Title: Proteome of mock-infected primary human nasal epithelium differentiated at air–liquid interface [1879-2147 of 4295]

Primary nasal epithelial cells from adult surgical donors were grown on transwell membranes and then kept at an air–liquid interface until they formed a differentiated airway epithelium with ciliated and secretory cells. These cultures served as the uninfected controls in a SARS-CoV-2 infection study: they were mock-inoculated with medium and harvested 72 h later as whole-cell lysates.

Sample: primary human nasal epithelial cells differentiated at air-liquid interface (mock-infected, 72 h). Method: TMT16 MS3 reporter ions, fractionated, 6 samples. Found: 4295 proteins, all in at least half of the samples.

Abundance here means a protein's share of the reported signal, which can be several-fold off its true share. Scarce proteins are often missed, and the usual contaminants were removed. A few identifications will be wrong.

LGALS1 Galectin-1 [49 ppm]
BPIFA1 BPI fold-containing family A member 1 [49 ppm]
DGKA Diacylglycerol kinase alpha [49 ppm]
RANBP3 Ran-binding protein 3 [48 ppm]
RPRD1B Regulation of nuclear pre-mRNA domain-containing protein 1B [48 ppm]
MOB1A/MOB1B MOB kinase activator 1A [48 ppm]
TCEA1 Transcription elongation factor A protein 1 [48 ppm]
MUC16 Mucin-16 [48 ppm]
CHTOP Chromatin target of PRMT1 protein [48 ppm]
KIFBP KIF-binding protein [48 ppm]
KYNU Kynureninase [48 ppm]
INTS1 Integrator complex subunit 1 [48 ppm]
SSR1 Translocon-associated protein subunit alpha [48 ppm]
ZMYND10 Zinc finger MYND domain-containing protein 10 [48 ppm]
PCCB Propionyl-CoA carboxylase beta chain, mitochondrial [48 ppm]
ATP5MK ATP synthase F(0) complex subunit k, mitochondrial [48 ppm]
LRRC57 Leucine-rich repeat-containing protein 57 [48 ppm]
GOLGB1 Golgin subfamily B member 1 [48 ppm]
RECQL ATP-dependent DNA helicase Q1 [48 ppm]
GFM1 Elongation factor G, mitochondrial [48 ppm]
XPO7 Exportin-7 [48 ppm]
SIAE Sialate O-acetylesterase [48 ppm]
BAG6 Large proline-rich protein BAG6 [47 ppm]
ARFIP2 Arfaptin-2 [47 ppm]
PSAT1 Phosphoserine aminotransferase [47 ppm]
TOM1 Target of Myb1 membrane trafficking protein [47 ppm]
NT5C 5'(3')-deoxyribonucleotidase, cytosolic type [47 ppm]
DIS3 Exosome complex exonuclease RRP44 [47 ppm]
LHPP Phospholysine phosphohistidine inorganic pyrophosphate phosphatase [47 ppm]
RBBP9 Serine hydrolase RBBP9 [47 ppm]
FYCO1 FYVE and coiled-coil domain-containing protein 1 [47 ppm]
FUCA2 Plasma alpha-L-fucosidase [47 ppm]
CCDC88C Protein Daple [47 ppm]
NUP54 Nucleoporin p54 [47 ppm]
TCIRG1 V-type proton ATPase 116 kDa subunit a 3 [47 ppm]
WDR43 WD repeat-containing protein 43 [47 ppm]
SNRPF Small nuclear ribonucleoprotein F [47 ppm]
DNAJC11 DnaJ homolog subfamily C member 11 [47 ppm]
CSTF2 Cleavage stimulation factor subunit 2 [47 ppm]
SH3GLB1 Endophilin-B1 [46 ppm]
DSC2 Desmocollin-2 [46 ppm]
FIP1L1 Pre-mRNA 3'-end-processing factor FIP1 [46 ppm]
DIAPH1 Protein diaphanous homolog 1 [46 ppm]
CFAP53 Cilia- and flagella-associated protein 53 [46 ppm]
LRRC23 Leucine-rich repeat-containing protein 23 [46 ppm]
AASS Alpha-aminoadipic semialdehyde synthase, mitochondrial [46 ppm]
DRC3 Dynein regulatory complex subunit 3 [46 ppm]
PRPSAP2 Phosphoribosyl pyrophosphate synthase-associated protein 2 [46 ppm]
TSFM Elongation factor Ts, mitochondrial [46 ppm]
TSN Translin [46 ppm]
OAS3 2'-5'-oligoadenylate synthase 3 [46 ppm]
SYNJ2BP Synaptojanin-2-binding protein [46 ppm]
GBF1 Golgi-specific brefeldin A-resistance guanine nucleotide exchange factor 1 [46 ppm]
DYNC2I2 Cytoplasmic dynein 2 intermediate chain 2 [46 ppm]
PNN Pinin [46 ppm]
FAF2 FAS-associated factor 2 [46 ppm]
SCAMP4 Secretory carrier-associated membrane protein 4 [46 ppm]
SLC39A7 Zinc transporter SLC39A7 [46 ppm]
ACBD3 Golgi resident protein GCP60 [46 ppm]
GNAI3 Guanine nucleotide-binding protein G(i) subunit alpha-3 [45 ppm]
PRRC1 Protein PRRC1 [45 ppm]
HMGN2 Non-histone chromosomal protein HMG-17 [45 ppm]
RPIA Ribose-5-phosphate isomerase [45 ppm]
MTOR Serine/threonine-protein kinase mTOR [45 ppm]
NDUFV2 NADH dehydrogenase [ubiquinone] flavoprotein 2, mitochondrial [45 ppm]
IL18 Interleukin-18 [45 ppm]
ITGA3 Integrin alpha-3 [45 ppm]
NT5C3A Cytosolic 5'-nucleotidase 3A [45 ppm]
VASP Vasodilator-stimulated phosphoprotein [45 ppm]
SNX1 Sorting nexin-1 [45 ppm]
NDUFA6 NADH dehydrogenase [ubiquinone] 1 alpha subcomplex subunit 6 [45 ppm]
CLDN1 Claudin-1 [45 ppm]
WARS2 Tryptophan--tRNA ligase, mitochondrial [45 ppm]
ACADSB Short/branched chain specific acyl-CoA dehydrogenase, mitochondrial [45 ppm]
CFAP206 Cilia- and flagella-associated protein 206 [45 ppm]
MAP7 Ensconsin [45 ppm]
AGA N(4)-(beta-N-acetylglucosaminyl)-L-asparaginase [44 ppm]
GIPC1 PDZ domain-containing protein GIPC1 [44 ppm]
NAGA Alpha-N-acetylgalactosaminidase [44 ppm]
EBNA1BP2 Probable rRNA-processing protein EBP2 [44 ppm]
PDS5B Sister chromatid cohesion protein PDS5 homolog B [44 ppm]
NUP155 Nuclear pore complex protein Nup155 [44 ppm]
ACTR1A Alpha-centractin [44 ppm]
HMBS Porphobilinogen deaminase [44 ppm]
ACSL1 Long-chain-fatty-acid--CoA ligase 1 [44 ppm]
MRE11 Double-strand break repair protein MRE11 [44 ppm]
ABCF1 ATP-binding cassette sub-family F member 1 [44 ppm]
WASHC2A WASH complex subunit 2A [44 ppm]
NPHP4 Nephrocystin-4 [44 ppm]
SKIC8 Superkiller complex protein 8 [44 ppm]
UFD1 Ubiquitin recognition factor in ER-associated degradation protein 1 [44 ppm]
OXR1 Oxidation resistance protein 1 [44 ppm]
SMS Spermine synthase [43 ppm]
ANKFY1 Rabankyrin-5 [43 ppm]
LSM8 U6 snRNA-associated Sm-like protein LSm8 [43 ppm]
SON Protein SON [43 ppm]
CISD2 CDGSH iron-sulfur domain-containing protein 2 [43 ppm]
PSMB9 Proteasome subunit beta type-9 [43 ppm]
PAXX Protein PAXX [43 ppm]
EXOC5 Exocyst complex component 5 [43 ppm]
DHRS7 Dehydrogenase/reductase SDR family member 7 [43 ppm]
EXOC3 Exocyst complex component 3 [43 ppm]
XRN2 5'-3' exoribonuclease 2 [43 ppm]
BAG3 BAG family molecular chaperone regulator 3 [43 ppm]
ISYNA1 Inositol-3-phosphate synthase 1 [43 ppm]
DBN1 Drebrin [43 ppm]
RABL6 Rab-like protein 6 [43 ppm]
NOP2 28S rRNA (cytosine(4447)-C(5))-methyltransferase [43 ppm]
PIN1 Peptidyl-prolyl cis-trans isomerase NIMA-interacting 1 [43 ppm]
AP2A2 AP-2 complex subunit alpha-2 [43 ppm]
EFHB EF-hand domain-containing family member B [43 ppm]
EFCAB13 EF-hand calcium-binding domain-containing protein 13 [42 ppm]
CFAP210 Cilia- and flagella- associated protein 210 [42 ppm]
KYAT3 Kynurenine--oxoglutarate transaminase 3 [42 ppm]
PPM1A Protein phosphatase 1A [42 ppm]
MTREX Exosome RNA helicase MTR4 [42 ppm]
MGMT Methylated-DNA--protein-cysteine methyltransferase [42 ppm]
TRMT1L tRNA (guanine(27)-N(2))-dimethyltransferase [42 ppm]
CFAP157 Cilia- and flagella-associated protein 157 [42 ppm]
SKIC2 Superkiller complex protein 2 [42 ppm]
CCDC22 Coiled-coil domain-containing protein 22 [42 ppm]
HNRNPLL Heterogeneous nuclear ribonucleoprotein L-like [42 ppm]
AGK Acylglycerol kinase, mitochondrial [42 ppm]
CUL4B Cullin-4B [41 ppm]
MPI Mannose-6-phosphate isomerase [41 ppm]
MAIP1 m-AAA protease-interacting protein 1, mitochondrial [41 ppm]
VTA1 Vacuolar protein sorting-associated protein VTA1 homolog [41 ppm]
ARFGAP3 ADP-ribosylation factor GTPase-activating protein 3 [41 ppm]
F3 Tissue factor [41 ppm]
STXBP3 Syntaxin-binding protein 3 [41 ppm]
CD63 CD63 antigen [41 ppm]
BZW1 eIF5-mimic protein 2 [41 ppm]
PDCD5 Programmed cell death protein 5 [41 ppm]
RBM47 RNA-binding protein 47 [41 ppm]
ABHD16A Phosphatidylserine lipase ABHD16A [41 ppm]
GOLGA2 Golgin subfamily A member 2 [41 ppm]
NDRG1 Protein NDRG1 [41 ppm]
FMR1 Fragile X messenger ribonucleoprotein 1 [41 ppm]
RAB13 Ras-related protein Rab-13 [41 ppm]
BLMH Bleomycin hydrolase [41 ppm]
PSME3 Proteasome activator complex subunit 3 [41 ppm]
CNOT1 CCR4-NOT transcription complex subunit 1 [41 ppm]
DNAJB11 DnaJ homolog subfamily B member 11 [41 ppm]
WFS1 Wolframin [41 ppm]
CCDC78 Coiled-coil domain-containing protein 78 [41 ppm]
EHD1 EH domain-containing protein 1 [41 ppm]
OCIAD1 OCIA domain-containing protein 1 [41 ppm]
SRRM2 Serine/arginine repetitive matrix protein 2 [41 ppm]
CHMP2B Charged multivesicular body protein 2b [41 ppm]
WDR54 WD repeat-containing protein 54 [41 ppm]
CFAP161 Cilia- and flagella-associated protein 161 [41 ppm]
GCDH Glutaryl-CoA dehydrogenase, mitochondrial [41 ppm]
NPTN Neuroplastin [41 ppm]
UNC45A Protein unc-45 homolog A [41 ppm]
CERT1 Ceramide transfer protein [41 ppm]
ASPH Aspartyl/asparaginyl beta-hydroxylase [41 ppm]
GALK1 Galactokinase [40 ppm]
TJP1 Tight junction protein 1 [40 ppm]
CHMP1B Charged multivesicular body protein 1b [40 ppm]
HLA-A HLA class I histocompatibility antigen, A alpha chain [40 ppm]
ETF1 Eukaryotic peptide chain release factor subunit 1 [40 ppm]
B9D1 B9 domain-containing protein 1 [40 ppm]
CRK Adapter molecule crk [40 ppm]
NECAP2 Adaptin ear-binding coat-associated protein 2 [40 ppm]
CC2D1A Coiled-coil and C2 domain-containing protein 1A [40 ppm]
NAE1 NEDD8-activating enzyme E1 regulatory subunit [40 ppm]
ACADS Short-chain specific acyl-CoA dehydrogenase, mitochondrial [40 ppm]
TCERG1 Transcription elongation regulator 1 [40 ppm]
IFT46 Intraflagellar transport protein 46 homolog [40 ppm]
ZMPSTE24 CAAX prenyl protease 1 homolog [40 ppm]
SF3B4 Splicing factor 3B subunit 4 [40 ppm]
PLD1 Phospholipase D1 [40 ppm]
SLC44A2 Choline transporter-like protein 2 [40 ppm]
MTX2 Metaxin-2 [40 ppm]
GBP1 Guanylate-binding protein 1 [40 ppm]
IDH3G Isocitrate dehydrogenase [NAD] subunit gamma, mitochondrial [40 ppm]
EIF3J Eukaryotic translation initiation factor 3 subunit J [39 ppm]
MRPS9 Small ribosomal subunit protein uS9m [39 ppm]
CUL1 Cullin-1 [39 ppm]
ATP6V1E1 V-type proton ATPase subunit E 1 [39 ppm]
CAD Multifunctional protein CAD [39 ppm]
MRPL22 Large ribosomal subunit protein uL22m [39 ppm]
DNAH2 Dynein axonemal heavy chain 2 [39 ppm]
CCDC6 Coiled-coil domain-containing protein 6 [39 ppm]
RNPS1 RNA-binding protein with serine-rich domain 1 [39 ppm]
OSGEP tRNA N6-adenosine threonylcarbamoyltransferase [39 ppm]
TP53I3 Quinone oxidoreductase PIG3 [39 ppm]
CYRIB CYFIP-related Rac1 interactor B [39 ppm]
TVP23C/TVP23B Golgi apparatus membrane protein TVP23 homolog C [39 ppm]
SDF2 Stromal cell-derived factor 2 [39 ppm]
WDR11 WD repeat-containing protein 11 [39 ppm]
ADAM10 Disintegrin and metalloproteinase domain-containing protein 10 [39 ppm]
OFD1 Centriole and centriolar satellite protein OFD1 [39 ppm]
NDUFA13 NADH dehydrogenase [ubiquinone] 1 alpha subcomplex subunit 13 [39 ppm]
TACC2 Transforming acidic coiled-coil-containing protein 2 [39 ppm]
ARHGAP28 Rho GTPase-activating protein 28 [38 ppm]
IFT22 Intraflagellar transport protein 22 homolog [38 ppm]
ERBB2 Receptor tyrosine-protein kinase erbB-2 [38 ppm]
COPS3 COP9 signalosome complex subunit 3 [38 ppm]
ZYX Zyxin [38 ppm]
PNPT1 Polyribonucleotide nucleotidyltransferase 1, mitochondrial [38 ppm]
VWA8 von Willebrand factor A domain-containing protein 8 [38 ppm]
XRCC1 DNA repair protein XRCC1 [38 ppm]
ATP2C1 Calcium-transporting ATPase type 2C member 1 [38 ppm]
PTRH2 Peptidyl-tRNA hydrolase 2, mitochondrial [38 ppm]
PRDX4 Peroxiredoxin-4 [38 ppm]
RAB8A/RAB8B Ras-related protein Rab-8A [38 ppm]
WDR37 WD repeat-containing protein 37 [38 ppm]
CFAP298 Cilia- and flagella-associated protein 298 [38 ppm]
DUSP3 Dual specificity protein phosphatase 3 [38 ppm]
PLBD1 Phospholipase B-like 1 [37 ppm]
HEBP1 Heme-binding protein 1 [37 ppm]
LARP1 La-related protein 1 [37 ppm]
SPATA6L Spermatogenesis associated 6-like protein [37 ppm]
DCUN1D1 DCN1-like protein 1 [37 ppm]
ELP1 Elongator complex protein 1 [37 ppm]
CD38 ADP-ribosyl cyclase/cyclic ADP-ribose hydrolase 1 [37 ppm]
NUP98 Nuclear pore complex protein Nup98-Nup96 [37 ppm]
MSI2 RNA-binding protein Musashi homolog 2 [37 ppm]
ADK Adenosine kinase [37 ppm]
IRGQ Immunity-related GTPase family Q protein [37 ppm]
PRR15 Proline-rich protein 15 [37 ppm]
CLXN Calaxin [37 ppm]
MYDGF Myeloid-derived growth factor [37 ppm]
NAA15 N-alpha-acetyltransferase 15, NatA auxiliary subunit [37 ppm]
EMC1 ER membrane protein complex subunit 1 [37 ppm]
PDLIM4 PDZ and LIM domain protein 4 [37 ppm]
CFB Complement factor B [37 ppm]
MYO1E Unconventional myosin-Ie [37 ppm]
AMPD3 AMP deaminase 3 [37 ppm]
NHP2 H/ACA ribonucleoprotein complex subunit 2 [37 ppm]
COPS7A COP9 signalosome complex subunit 7a [37 ppm]
FAM3D Protein FAM3D [37 ppm]
RARRES1 Retinoic acid receptor responder protein 1 [36 ppm]
PLSCR1 Phospholipid scramblase 1 [36 ppm]
VBP1 Prefoldin subunit 3 [36 ppm]
NXF1 Nuclear RNA export factor 1 [36 ppm]
CEP128 Centrosomal protein of 128 kDa [36 ppm]
MIX23 Protein MIX23 [36 ppm]
C11orf16 Uncharacterized protein C11orf16 [36 ppm]
CNPY2 Protein canopy homolog 2 [36 ppm]
ENDOD1 Endonuclease domain-containing 1 protein [36 ppm]
STXBP2 Syntaxin-binding protein 2 [36 ppm]
CHST6/CHST5 Carbohydrate sulfotransferase 6 [36 ppm]
TRADD Tumor necrosis factor receptor type 1-associated DEATH domain protein [36 ppm]
UBA5 Ubiquitin-like modifier-activating enzyme 5 [36 ppm]
IKZF1/IKZF3/IKZF4/… DNA-binding protein Ikaros [36 ppm]
ISOC1 Isochorismatase domain-containing protein 1 [36 ppm]
COX7A2L Cytochrome c oxidase subunit 7A2-like, mitochondrial [36 ppm]
RHBDD2 Rhomboid domain-containing protein 2 [36 ppm]
DAP Death-associated protein 1 [36 ppm]
MRPS27 Small ribosomal subunit protein mS27 [36 ppm]
ITGA6 Integrin alpha-6 [36 ppm]
AGO2 Protein argonaute-2 [36 ppm]
VPS25 Vacuolar protein-sorting-associated protein 25 [36 ppm]
ATP6V1C1 V-type proton ATPase subunit C 1 [36 ppm]
EPN1 Epsin-1 [36 ppm]
PBDC1 Protein PBDC1 [35 ppm]
ZFR Zinc finger RNA-binding protein [35 ppm]
CYB5B Cytochrome b5 type B [35 ppm]
RTCA RNA 3'-terminal phosphate cyclase [35 ppm]
GOLPH3 Golgi phosphoprotein 3 [35 ppm]
SEC23A Protein transport protein Sec23A [35 ppm]
CFAP251 Cilia- and flagella-associated protein 251 [35 ppm]
DNAJC10 DnaJ homolog subfamily C member 10 [35 ppm]
ARPIN Arpin [35 ppm]
UBA3 NEDD8-activating enzyme E1 catalytic subunit [35 ppm]
MYBBP1A Myb-binding protein 1A [35 ppm]
ACSS2 Acetyl-coenzyme A synthetase, cytoplasmic [35 ppm]